Aminotran_1_2 domain-containing protein (LOC100807796) in Glycine max

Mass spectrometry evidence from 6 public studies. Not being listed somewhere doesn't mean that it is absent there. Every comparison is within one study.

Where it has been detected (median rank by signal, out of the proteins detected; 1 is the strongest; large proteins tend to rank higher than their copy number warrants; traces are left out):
leaf: rank 200 of 1800 (2 studies, 180 to 210)
alternative protein food: rank 390 of 4300 (1 study)
leaf (Glycine max with Tetranychus urticae): rank 330 of 840 (1 study)
seed: rank 760 of 3500 (1 study)
root: rank 1600 of 5500 (1 study)